# RAB7A (Ras-related protein Rab-7a), Homo sapiens [P51149] (entries 1 to 283 of 1416)

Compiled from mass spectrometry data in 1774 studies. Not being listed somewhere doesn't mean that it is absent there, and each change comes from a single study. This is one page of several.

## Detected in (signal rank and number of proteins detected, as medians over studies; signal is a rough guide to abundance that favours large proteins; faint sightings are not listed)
- mammary xenograft tumor (Homo sapiens with Mus musculus)  #50 of 8100 (1 study)
- hepatocyte-like cells  #37 of 3300 (1 study)
- iPSC-derived macrophages  #64 of 4500 (4 studies, 57 to 83)
- KYSE-270 cells  #87 of 8300 (1 study)
- microglia  #84 of 7200 (1 study)
- gingival fibroblasts (Homo sapiens with Human alphaherpesvirus 1)  #80 of 5200 (1 study)
- iPSC-derived dopaminergic neurons  #120 of 8800 (1 study)
- SW1463 cells  #120 of 8600 (1 study)
- OMM2.3 cells  #76 of 3300 (1 study)
- MFM223 and MDA-MB-231 cells  #120 of 6900 (1 study)
- Calu-3 cells  #120 of 7400 (2 studies, 97 to 150)
- SK-MEL-28 cells  #120 of 7000 (2 studies, 110 to 140)
- differentiated neurons  #85 of 3200 (1 study)
- proximal tubular epithelial cells  #120 of 6400 (1 study)
- SCC-25 cells  #87 of 3300 (1 study)
- retinal pigment epithelium  #130 of 7100 (1 study)
- mature monocyte-derived dendritic cells (Homo sapiens with human herpesvirus 2)  #95 of 3800 (1 study)
- induced neurons  #120 of 5900 (5 studies, 91 to 250)
- NIH:OVCAR-3 cells  #110 of 4900 (1 study)
- COR-L24 cells  #150 of 8500 (1 study)
- A431 cells  #130 of 6200 (4 studies, 64 to 200)
- iPSC-derived microglia  #110 of 4800 (4 studies, 39 to 260)
- IMR-90 cells  #140 of 7500 (1 study)
- cholangiocytes  #150 of 7500 (1 study)
- iPSC-derived midbrain dopaminergic neurons  #140 of 6800 (2 studies, 130 to 160)
- 451Lu cells  #110 of 4000 (1 study)
- hepatic progenitor cells  #100 of 3400 (1 study)
- OMM2.5 cells  #100 of 3400 (1 study)
- monocyte-derived dendritic cells  #84 of 2100 (1 study)
- U-87 MG cells  #130 of 5200 (4 studies, 51 to 320)
- JHOC-5 cells  #160 of 6900 (2 studies, 120 to 200)
- SK-MEL-2 cells  #160 of 6600 (1 study)
- gingival epithelial cells  #65 of 1100 (1 study)
- LX-2 cells  #170 of 7300 (2 studies, 62 to 270)
- N/TERT-1 keratinocytes  #160 of 6900 (1 study)
- 1321N1 cells  #200 of 11000 (1 study)
- KM12C cells  #170 of 6800 (1 study)
- pancreatic cancer cells  #160 of 6300 (3 studies, 160 to 670)
- OV231 cells  #170 of 7200 (1 study)
- placenta barrier model  #170 of 7000 (1 study)
- low-grade serous ovarian cancer cells  #120 of 3400 (1 study)
- SU.86.86 cells  #190 of 7900 (1 study)
- CHLA-266 cells  #110 of 2700 (1 study)
- OVCAR-3 cells  #180 of 7300 (3 studies, 140 to 340)
- hTERT-BJ-5ta fibroblasts  #100 of 2300 (1 study)
- leukemic stem/progenitor cells  #190 of 7800 (1 study)
- monocyte-derived mature dendritic cells (Homo sapiens with Human alphaherpesvirus 2)  #130 of 3900 (1 study)
- MNT-1 cells  #160 of 5800 (2 studies, 84 to 240)
- iPSC-derived astrocytes  #180 of 6800 (4 studies, 110 to 230)
- monocyte-derived macrophages  #130 of 3400 (11 studies, middle half 110 to 190)
- KM12SM cells  #180 of 6700 (1 study)
- Calu-3 cells (Homo sapiens with Severe acute respiratory syndrome coronavirus 2)  #190 of 7400 (4 studies, 150 to 710)
- AML blasts  #170 of 5800 (2 studies, 82 to 260)
- TT cells  #200 of 8100 (1 study)
- ES-2 cells  #160 of 4800 (1 study)
- osteoblasts  #190 of 7100 (1 study)
- lung microvascular endothelial cells  #160 of 4600 (1 study)
- blood neutrophils  #140 of 3500 (10 studies, middle half 130 to 170)
- iPSC-derived endothelial cells  #190 of 6700 (1 study)
- mature monocyte-derived dendritic cells (Homo sapiens with human herpesvirus 1)  #140 of 3800 (1 study)
- cortical plate  #120 of 2600 (1 study)
- monocytes (Homo sapiens with Zika virus)  #130 of 2800 (1 study)
- Panc 10.05 cells  #180 of 5500 (1 study)
- telencephalic organoids  #180 of 5900 (1 study)
- limbal epithelial stem cells  #150 of 4100 (1 study)
- HT-1080 cells  #170 of 5000 (5 studies, 88 to 270)
- platelets  #130 of 3100 (7 studies, 58 to 450)
- NUGC-4 cells  #120 of 2300 (1 study)
- dermal fibroblasts  #180 of 5300 (10 studies, middle half 120 to 260)
- prostate cancer cells  #160 of 4500 (4 studies, 60 to 380)
- glioma stem cells  #200 of 7000 (3 studies, 190 to 330)
- tumor pericytes  #180 of 5600 (1 study)
- brainstem  #160 of 4000 (1 study)
- monocyte-derived mature dendritic cells  #160 of 3900 (1 study)
- intermediate monocytes  #160 of 4100 (1 study)
- neutrophils  #140 of 2900 (5 studies, 120 to 220)
- fibroblasts  #190 of 5700 (6 studies, 79 to 610)
- skin mast cells  #140 of 2900 (1 study)
- BT-20 cells  #200 of 6000 (2 studies)
- breast cell lines  #120 of 2300 (1 study)
- differentiated neural progenitor cells  #200 of 5900 (1 study)
- MV4-11 cells  #200 of 6300 (6 studies, 110 to 410)
- adipose tissue mast cells  #140 of 3000 (1 study)
- HGEK-16 gingival keratinocytes (Homo sapiens with Aggregatibacter aphrophilus)  #150 of 3300 (1 study)
- SW1990 cells  #210 of 7000 (1 study)
- HGEK-16 gingival keratinocytes (Homo sapiens with Aggregatibacter actinomycetemcomitans)  #150 of 3300 (1 study)
- CD8+ CAR-T cells  #210 of 6400 (1 study)
- HCC1937 cells  #170 of 4100 (1 study)
- KCNR cells  #250 of 8700 (1 study)
- infected red blood cells (Plasmodium falciparum with Homo sapiens)  #120 of 1900 (1 study)
- NCI-H660 cells  #260 of 9500 (1 study)
- NCI-H23 cells  #200 of 5400 (2 studies, 48 to 350)
- MAST109 cells  #260 of 8700 (1 study)
- jejunal enteroids  #220 of 6700 (1 study)
- monocyte-derived mature dendritic cells (Homo sapiens with Human alphaherpesvirus 1)  #170 of 3900 (1 study)
- pheochromocytoma cells  #170 of 3600 (1 study)
- Flp-In T-REx 293 cells  #250 of 8300 (1 study)
- Ewing sarcoma cells  #240 of 7300 (1 study)
- Tig120 fibroblasts  #160 of 3500 (1 study)
- cardiac endothelial cells  #260 of 8400 (1 study)
- valve interstitial cells  #240 of 7600 (1 study)
- SF188 cells  #150 of 2800 (1 study)
- macrophages  #170 of 3600 (2 studies, 81 to 260)
- LPS141 cells  #230 of 6600 (1 study)
- mature monocyte-derived dendritic cells  #180 of 3800 (1 study)
- PSN1 cells  #270 of 8900 (1 study)
- WM239A cells  #240 of 7200 (1 study)
- lung adenocarcinoma cells  #220 of 5600 (3 studies, 160 to 220)
- iris  #150 of 2800 (1 study)
- BLM cells  #260 of 7700 (1 study)
- Panc-1 cells  #210 of 5300 (9 studies, middle half 190 to 390)
- glioblastoma tumor  #160 of 3100 (1 study)
- HGEK-16 gingival keratinocytes (Homo sapiens with Aggregatibacter aphrophilus with Aggregatibacter actinomycetemcomitans)  #170 of 3300 (1 study)
- NB1 cells  #270 of 8300 (2 studies, 120 to 410)
- mobilized peripheral blood CD34+ cells  #270 of 8300 (1 study)
- neuroepithelial stem cells  #170 of 3200 (1 study)
- temporal cortex  #200 of 4800 (2 studies, 160 to 240)
- UMRC-2 cells  #140 of 2400 (1 study)
- hepatic stellate cells  #240 of 6400 (1 study)
- Huh7 cells  #240 of 6500 (14 studies, middle half 180 to 380)
- brain microvascular endothelial cells  #210 of 4900 (5 studies, 180 to 340)
- white blood cells  #140 of 2100 (2 studies, 130 to 140)
- olfactory neuroepithelial cells  #160 of 2900 (1 study)
- low-density neutrophils  #170 of 3200 (1 study)
- HCCLM3 cells  #230 of 5800 (1 study)
- K029A cells  #250 of 6600 (1 study)
- LS180 cells  #320 of 11000 (1 study)
- Mast97 cells  #280 of 8700 (1 study)
- SaOS-2 cells  #250 of 7000 (1 study)
- iPSC-derived neurons  #250 of 6800 (6 studies, 180 to 610)
- A673 cells  #240 of 5900 (2 studies, 120 to 350)
- BT12 cells  #150 of 2400 (1 study)
- brain endothelial cells  #290 of 8500 (1 study)
- WI-38 cells  #160 of 2500 (1 study)
- LS1034 cells  #280 of 7900 (1 study)
- bone marrow  #200 of 3800 (2 studies, 150 to 240)
- OVSAHO cells  #220 of 5000 (1 study)
- substantia nigra  #180 of 3200 (4 studies, 130 to 310)
- gastric cancer cell lines  #270 of 7500 (1 study)
- fibroblasts (Homo sapiens with Human betaherpesvirus 5)  #260 of 6900 (1 study)
- H441 cells  #280 of 7600 (3 studies, 100 to 300)
- blood outgrowth endothelial cells  #290 of 8300 (1 study)
- PEO1 cells  #260 of 6300 (1 study)
- RD cells  #290 of 7700 (2 studies, 270 to 300)
- HFF-1 cells  #220 of 4700 (4 studies, 91 to 370)
- HK-2 cells  #220 of 4600 (2 studies, 110 to 330)
- lung endothelial cells  #300 of 8500 (1 study)
- 1411H cells  #150 of 2100 (1 study)
- HSC-6 cells  #190 of 3200 (1 study)
- SK-MEL-147 cells  #290 of 8000 (1 study)
- EA.hy926 cells  #290 of 7900 (2 studies, 220 to 360)
- endothelial colony forming cells  #300 of 8300 (1 study)
- QBI-293 cells  #280 of 7000 (1 study)
- liver endothelial cells  #300 of 8400 (1 study)
- trophectoderm-like cells  #310 of 8600 (1 study)
- HT-29 cells  #280 of 7100 (6 studies, 96 to 510)
- kidney endothelial cells  #300 of 8500 (1 study)
- CaOV3 cells  #240 of 5000 (1 study)
- T24 cells  #220 of 4400 (4 studies, 200 to 790)
- HEK293A cells  #220 of 4400 (1 study)
- OVCAR-8 cells  #260 of 6000 (3 studies, 240 to 330)
- patient-derived tumoroids  #280 of 6600 (1 study)
- ABC-1 cells  #200 of 3300 (1 study)
- aortic endothelial cells  #270 of 6100 (2 studies, 260 to 270)
- NT2-D1 cells  #240 of 4800 (1 study)
- HFE145 cells  #170 of 2400 (1 study)
- LGG275 astrocytoma cells  #250 of 5300 (1 study)
- rectal cancer  #220 of 4000 (1 study)
- RH36 cells  #220 of 4300 (1 study)
- HSMM-C3 cells  #220 of 4100 (1 study)
- AC16 cells  #280 of 6500 (2 studies, 210 to 340)
- peripheral blood leukemia cells  #260 of 5600 (3 studies, 260 to 330)
- medulloblastoma  #300 of 7700 (2 studies, 290 to 320)
- ReN-derived astrocytes  #170 of 2300 (1 study)
- HEL cells  #260 of 5500 (1 study)
- CuFi-5 cells  #210 of 3700 (1 study)
- bladder cancer cell lines  #240 of 4900 (1 study)
- liver metastasis  #300 of 7000 (1 study)
- HFF-1 cells (Homo sapiens with Human betaherpesvirus 5)  #250 of 5100 (1 study)
- adrenal gland  #280 of 6300 (3 studies, 170 to 380)
- A1847 cells  #240 of 4400 (1 study)
- OE19 cells  #200 of 3200 (1 study)
- trophoblast stem cells  #260 of 5200 (2 studies, 170 to 340)
- melanoma  #300 of 7300 (3 studies, 140 to 410)
- MCF7 cells  #230 of 4100 (38 studies, middle half 200 to 370)
- MelJuSo cells  #250 of 5000 (2 studies, 230 to 280)
- bone marrow stromal stem cells  #220 of 3700 (1 study)
- liver sinusoidal endothelial cells  #300 of 6800 (1 study)
- HGEK-16 gingival keratinocytes  #200 of 3100 (1 study)
- Huh7 cells (Homo sapiens with SARS coronavirus)  #290 of 6500 (1 study)
- HMC3 cells  #330 of 8100 (2 studies, 280 to 370)
- glioblastoma  #210 of 3400 (8 studies, middle half 170 to 460)
- kidney tubular epithelial cells  #350 of 9200 (1 study)
- SW480 cells  #290 of 6500 (9 studies, middle half 160 to 400)
- H4 cells  #260 of 5100 (1 study)
- iPSC-derived cortical neurons  #270 of 5500 (2 studies, 180 to 370)
- monocytes  #200 of 2900 (4 studies, 130 to 290)
- myospheres  #180 of 2500 (1 study)
- medulloblastoma tumor  #340 of 8300 (1 study)
- fibroblasts (Homo sapiens with human cytomegalovirus)  #300 of 6600 (1 study)
- SK-N-BE(2)-C cells  #260 of 4700 (1 study)
- cultured breast cell line  #310 of 6900 (1 study)
- double-positive cells  #290 of 5800 (1 study)
- CD4+ T cells  #270 of 5200 (4 studies, 74 to 670)
- dentate gyrus  #260 of 4900 (1 study)
- neurons  #290 of 5800 (1 study)
- PL-21 cells  #290 of 5700 (1 study)
- skin tumor  #230 of 3500 (2 studies, 210 to 240)
- SUM159PT cells  #290 of 5600 (6 studies, 160 to 1400)
- induced hepatocytes  #300 of 5900 (1 study)
- skin organoid epidermis  #320 of 7100 (1 study)
- PNT1A cells  #280 of 5300 (1 study)
- HL-60 cells  #260 of 4600 (6 studies, 160 to 730)
- HFFF-TERT fibroblasts (Homo sapiens with human cytomegalovirus)  #290 of 5800 (1 study)
- MKN45 cells  #190 of 2400 (1 study)
- HPNE cells  #270 of 4900 (1 study)
- jejunal mucosa  #310 of 6400 (1 study)
- pancreatic tumor epithelium  #220 of 3200 (1 study)
- NT2 cells  #310 of 6100 (2 studies, 300 to 310)
- MIA PaCa-2 cells  #280 of 5100 (13 studies, middle half 240 to 320)
- adipocytes  #240 of 3700 (2 studies, 98 to 390)
- U1 cells (Homo sapiens with Human immunodeficiency virus 1)  #320 of 6400 (1 study)
- THP-1 cells  #270 of 4400 (19 studies, middle half 180 to 360)
- KURAMOCHI cells  #280 of 5100 (1 study)
- testis  #250 of 3900 (2 studies, 110 to 390)
- Huh7 cells (Homo sapiens with Dengue virus)  #170 of 1800 (1 study)
- skin-derived mast cells  #260 of 4100 (1 study)
- Caco-2 cells  #270 of 4500 (7 studies, 160 to 750)
- MEL202 R625G-DEG cells  #360 of 7900 (1 study)
- blood platelets  #210 of 2600 (4 studies, 160 to 460)
- U251 cells  #300 of 5400 (3 studies, 210 to 360)
- A375 cells  #310 of 5600 (16 studies, middle half 260 to 390)
- jejunal enterocytes  #320 of 6200 (1 study)
- CD34+ bone marrow cells  #260 of 4100 (1 study)
- cortical organoids  #290 of 4800 (5 studies, 180 to 520)
- peripheral blood mononuclear cells  #320 of 5900 (5 studies, 270 to 740)
- pleura  #310 of 5500 (1 study)
- iPSC-derived neural cells  #380 of 8300 (1 study)
- stratum corneum  #250 of 3500 (1 study)
- MEG-01 cells  #360 of 7300 (2 studies, 280 to 440)
- H1299 cells  #360 of 7300 (3 studies, 260 to 460)
- ML-2 cells  #320 of 5800 (1 study)
- TEX cells  #350 of 6800 (1 study)
- THP-1 macrophages  #240 of 3200 (11 studies, middle half 190 to 370)
- MRC-5 cells  #250 of 3500 (3 studies, 140 to 600)
- pericytes  #340 of 6500 (1 study)
- MM6 cells  #330 of 5900 (1 study)
- skin fibroblasts  #270 of 4100 (9 studies, middle half 190 to 420)
- gastric tumor tissue  #160 of 1500 (1 study)
- HUVEC  #330 of 6000 (7 studies, 160 to 400)
- SK-N-BE(2) cells  #350 of 6600 (2 studies, 180 to 510)
- astrocytes (Homo sapiens with Human immunodeficiency virus 1 with Severe acute respiratory syndrome coronavirus 2)  #320 of 5600 (1 study)
- induced pluripotent stem cells  #360 of 7000 (20 studies, middle half 280 to 540)
- Huh7 cells (Homo sapiens with Severe acute respiratory syndrome coronavirus 2)  #330 of 5900 (2 studies, 270 to 400)
- B-ALL cells  #180 of 1800 (1 study)
- cultured cancer cells  #400 of 8300 (1 study)
- CD4+ CAR-T cells  #310 of 5100 (1 study)
- TIG-3 cells  #360 of 6700 (1 study)
- MDA-MB-231-LM2 cells  #330 of 5600 (1 study)
- T47D cells  #290 of 4300 (8 studies, middle half 160 to 540)
- A431/CCKBR cells  #260 of 3500 (1 study)
- ChiPS4 cells  #270 of 3900 (1 study)
- ME-1 cells  #330 of 5800 (1 study)
- BEAS-2B cells  #220 of 2500 (3 studies, 170 to 290)
- A375R cells  #330 of 5600 (1 study)
- THP-1 macrophages (Homo sapiens with Vaccinia virus)  #370 of 7200 (1 study)
- chronic lymphocytic leukemia cells  #270 of 3800 (3 studies, 240 to 360)
- HAP1 cells  #370 of 7000 (12 studies, middle half 240 to 490)
- coronary artery smooth muscle cells  #270 of 3600 (2 studies, 160 to 380)
- SH-SY5Y cells  #370 of 7100 (16 studies, middle half 270 to 480)
- embryonic stem cells  #370 of 7100 (6 studies, 140 to 1500)
- D283 Med cells  #430 of 9600 (1 study)
- subplate  #130 of 830 (1 study)
- OECM-1 cells  #360 of 6700 (1 study)
- intestinal epithelial cell monolayers  #330 of 5500 (1 study)
- SK-N-SH cells (Homo sapiens with Severe acute respiratory syndrome coronavirus 2)  #300 of 4600 (1 study)
- keratinocytes  #290 of 4100 (6 studies, 130 to 530)
- glioblastoma stem cells  #240 of 2900 (2 studies, 130 to 350)
- soleus muscle  #310 of 4700 (2 studies, 190 to 430)
- gingival crevicular fluid (Homo sapiens with microbial community)  #220 of 2500 (1 study)
- cortical neurons  #210 of 2200 (1 study)
- aortic smooth muscle cells  #330 of 5300 (1 study)
- RERF-LC-KJ cells  #260 of 3300 (1 study)